== VIT_03s0038g02300, Proteasome subunit alpha type, Vitis vinifera ==

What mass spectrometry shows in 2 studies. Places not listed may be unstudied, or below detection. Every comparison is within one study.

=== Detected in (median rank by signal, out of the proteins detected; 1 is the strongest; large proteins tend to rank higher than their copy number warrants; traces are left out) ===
- leaf petiole (Vitis vinifera with Grapevine red blotch virus)	rank 290 of 4000 (1 study)
- leaf petiole	rank 350 of 3900 (1 study)
- leaf	rank 450 of 2900 (1 study)
- leaf (Vitis vinifera with Grapevine red blotch virus)	rank 490 of 3000 (1 study)
- young leaf	rank 780 of 2400 (1 study)
- young leaf (Vitis vinifera with Grapevine red blotch virus)	rank 800 of 2400 (1 study)

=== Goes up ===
- berry mesocarp of Niagara Rosada grapevine; post-veraison vs veraison: 1.9x (n=3)